# Equus caballus P02801 (Metallothionein-1B)

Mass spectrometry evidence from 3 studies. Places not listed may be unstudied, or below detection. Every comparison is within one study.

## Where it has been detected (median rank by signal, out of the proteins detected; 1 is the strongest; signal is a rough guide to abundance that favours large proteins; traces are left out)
superficial digital flexor tendon; #260 of 4600 (1 study)
deep digital flexor tendon; #720 of 3900 (1 study)
articular cartilage; #710 of 3000 (1 study)
common digital extensor tendon; #1300 of 3800 (1 study)
left atrium; #1500 of 3100 (1 study)
right atrium; #1800 of 3000 (1 study)

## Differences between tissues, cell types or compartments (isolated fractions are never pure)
Equus caballus; deep digital flexor tendon vs common digital extensor tendon: 1.8-fold higher (n=19)
Equus caballus; superficial digital flexor tendon vs common digital extensor tendon: 7.4-fold higher (n=19)